Toxoplasma gondii TGGT1_248810, nuclear factor NF7

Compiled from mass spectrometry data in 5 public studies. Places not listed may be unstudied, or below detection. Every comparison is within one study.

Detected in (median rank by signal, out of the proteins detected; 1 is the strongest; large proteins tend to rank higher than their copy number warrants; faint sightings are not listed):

* tachyzoites — no. 280 of 4400 (3 studies, 260 to 410)
* cultured cells — no. 220 of 2600 (1 study)

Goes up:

* Toxoplasma gondii infection vs uninfected — cultured human cells — quantified only in infected (n=6)